Title: Macaca mulatta MYH14, Myosin heavy chain 14

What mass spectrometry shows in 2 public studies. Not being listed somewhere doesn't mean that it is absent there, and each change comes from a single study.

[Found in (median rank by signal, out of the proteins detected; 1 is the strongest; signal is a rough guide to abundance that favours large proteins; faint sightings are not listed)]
  stomach	#57 of 6600 (1 study)
  uterus	#85 of 4800 (1 study)
  spleen	#220 of 6400 (1 study)
  carotid artery	#190 of 4500 (1 study)
  lung	#230 of 6200 (1 study)
  aortic arch	#210 of 4800 (1 study)
  femoral vein	#260 of 3300 (1 study)
  thymus	#430 of 6800 (1 study)
  cecum	#440 of 6500 (1 study)
  adrenal gland	#490 of 7100 (1 study)
  ovary	#420 of 4400 (1 study)
  duodenum	#490 of 5900 (1 study)
  ileocecum	#480 of 5300 (1 study)
  pituitary gland	#650 of 7200 (1 study)
  thyroid gland	#550 of 5000 (1 study)
  kidney	#620 of 5900 (1 study)
  pancreas	#690 of 5300 (1 study)
  fallopian tube	#900 of 6400 (1 study)
  skin of back	#880 of 5300 (1 study)
  facial skin	#750 of 3400 (1 study)
  femoral artery	#760 of 3500 (1 study)
  liver	#970 of 4900 (1 study)
  hippocampus	#1100 of 5800 (1 study)
  superior temporal gyrus	#1300 of 6000 (1 study)
  supramarginal gyrus	#1400 of 6200 (1 study)
  heart	#1000 of 3300 (1 study)
  hypothalamus	#1800 of 6100 (1 study)
  frontal pole	#1900 of 6000 (1 study)

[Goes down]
  albumin-depleted amniotic fluid from pregnant rhesus macaques; gestation day 135 vs day 110: 1.7-fold (n=7)